Title: TCA cycle and related organic acids in lung of sedentary adult female F344 rats

Lungs were taken from adult female Fischer 344 rats that served as sedentary controls in an eight-week treadmill endurance training study. These rats stood on a stationary treadmill on the same schedule as the trained animals. Powdered lung tissue was measured with a targeted gas chromatography–mass spectrometry panel, using isotope-labelled standards, covering tricarboxylic acid cycle intermediates and a few closely linked acids such as lactate, glutamate and aspartate.

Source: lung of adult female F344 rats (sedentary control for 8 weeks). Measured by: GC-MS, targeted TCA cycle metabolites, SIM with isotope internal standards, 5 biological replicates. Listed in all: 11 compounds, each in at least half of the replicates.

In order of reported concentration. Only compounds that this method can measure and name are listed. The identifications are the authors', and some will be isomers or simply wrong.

Lactic acid; Glutamic acid; Aspartic acid; Citric acid; Malic acid; Fumaric acid; Succinic acid; 2-Oxoglutaric acid; Isocitric acid; cis-Aconitic acid; 2-Hydroxyglutaric acid.